**NDUFS3 NADH dehydrogenase [ubiquinone] iron-sulfur protein 3, mitochondrial in Macaca fascicularis [G7PQ90]**

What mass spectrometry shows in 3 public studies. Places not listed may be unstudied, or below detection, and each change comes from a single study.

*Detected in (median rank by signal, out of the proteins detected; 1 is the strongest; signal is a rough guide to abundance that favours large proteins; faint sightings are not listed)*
  cerebral cortex — no. 360 of 5300 (1 study)
  spinal cord — no. 350 of 5200 (1 study)
  sperm — no. 240 of 1500 (1 study)

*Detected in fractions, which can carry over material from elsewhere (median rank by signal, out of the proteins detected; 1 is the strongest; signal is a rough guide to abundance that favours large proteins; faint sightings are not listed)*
  cerebral cortex, synaptosomes — no. 140 of 7900 (1 study)